**CELE_Y52E8A.3 (protein-disulfide reductase) in Caenorhabditis elegans**

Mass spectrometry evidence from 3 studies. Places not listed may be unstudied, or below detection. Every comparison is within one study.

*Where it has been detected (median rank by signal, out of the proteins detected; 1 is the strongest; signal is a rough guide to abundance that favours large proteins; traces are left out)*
- dauer larva; no. 1700 of 3100 (1 study)
- larva; no. 2000 of 3300 (1 study)
- young adult; no. 3800 of 5400 (1 study)

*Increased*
- UV-B (60 mJ/cm2, 6 h) vs mock treatment [whole L1 larvae of Caenorhabditis elegans (wild type N2)]: 1.9-fold (n=5)
- UV-B (60 mJ/cm2, 6 h) vs mock treatment [whole L1 larvae of Caenorhabditis elegans lin-52(n771) mutants]: 1.8-fold (n=5)